## Polar metabolites detected in honey bee eggs from a second British Columbia apiary in mid-May (negative-mode LC-MS)

Eggs were sampled in May 2021 from queens in field colonies of a British Columbia beekeeper, ten upright eggs per sample. The water-soluble fraction of a methanol/MTBE extraction was run by reversed-phase LC-MS in negative ion mode. Annotations were assigned by database search and are tentative.

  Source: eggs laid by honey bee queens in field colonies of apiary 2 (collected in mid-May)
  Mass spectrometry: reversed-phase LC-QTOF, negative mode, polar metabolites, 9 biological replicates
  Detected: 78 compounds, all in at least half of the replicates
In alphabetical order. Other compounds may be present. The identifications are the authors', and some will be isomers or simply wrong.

  10-Hydroxydecanoic acid
  12-Hydroxydodecanoic acid
  12-Hydroxystearic acid
  2'-Deoxyinosine 5'-monophosphate
  2-Oxoglutaric acid
  3,4-Dihydroxyphenylethanol
  Aminoadipic acid
  Aminobutyric acid
  Arginine
  Asparagine
  Aspartic acid
  Cellobiose
  Citric acid
  CMP
  Cytidine
  Deoxyguanosine
  Dicoumaroylspermidine
  Dodecanedioic acid
  dTMP
  Galactitol
  Gentiopicroside
  Gluconic acid
  Gluconolactone
  Glucose
  Glucuronic acid
  Glucuronolactone
  Glutamic acid
  Glutamine
  Glutathione
  Glutathione disulfide
  Glycerol 3-phosphate
  GMP
  Guanosine
  Histidine
  Histidylcysteine
  Hydroxybenzaldehyde
  Hydroxyproline
  Hydroxysebacic acid
  Hydroxysuberic acid
  IMP
  Inosine
  Isorhamnetin 3-O-rutinoside
  Kaempferol 3-O-sophoroside
  LPE 18:1
  LPI 16:1
  LPS 18:1
  Malic acid
  Maltotetraose
  N-Acetylglucosamine
  N-Acetylglutamic acid
  NG-Monomethyl-L-arginine
  Ornithine
  Orotic acid
  Pantothenic acid
  Phenylalanine
  Phosphoethanolamine
  Phosphoric acid
  Pseudouridine
  Pyroglutamic acid
  Quercetin 3-O-vicianoside
  Quinic acid
  Rutin
  Sebacic acid
  Sedoheptulose 7-phosphate
  Suberic acid
  Succinic acid
  Taurine
  Tetradecanedioic acid
  Thiamine monophosphate
  Threonic acid
  Threonylisoleucine
  Thymidine
  Tryptophan
  UDP-glucose
  UDP-N-acetylgalactosamine
  UMP
  Uridine
  Vanillic acid 4-glucoside

The list combines core energy and nucleotide metabolism (TCA-cycle acids, UMP, IMP, UDP-glucose) with royal jelly-type fatty acids, such as 10-hydroxydecanoic, sebacic and suberic acid. It also holds plant flavonol glycosides that likely derive from the queen's diet.